**Glycolytic, pentose phosphate, TCA and nucleotide metabolites in normal human lung fibroblasts**

Cultured fibroblasts from normal human lung were extracted and measured by HILIC LC-MS in negative ion mode. The targeted panel covers glycolysis, the pentose phosphate pathway, TCA cycle acids, adenine nucleotides and the NAD and NADP cofactors. The study asks how fibroblast metabolism differs in pulmonary fibrosis.

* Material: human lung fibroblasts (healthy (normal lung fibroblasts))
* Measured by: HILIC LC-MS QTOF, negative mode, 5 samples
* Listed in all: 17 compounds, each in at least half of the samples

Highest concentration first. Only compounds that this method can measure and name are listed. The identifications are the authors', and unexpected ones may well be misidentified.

AMP; ATP; Fructose 1,6-bisphosphate; Ribose phosphate; Malic acid; Citric acid; ADP; Glucose 6-phosphate; NAD+; NADH; 3-Phosphoglyceric acid; Sedoheptulose 7-phosphate; NADPH; NADP+; Phosphoenolpyruvic acid.
FAD; Acetyl-CoA.

Adenine nucleotides and fructose 1,6-bisphosphate lead the list. Some ATP can break down to AMP during sample handling, so AMP may be overstated relative to ATP. Among the cofactors, NAD+ exceeds NADH, while NADPH exceeds NADP+, as expected for the oxidizing NAD pool and the reducing NADP pool of living cells.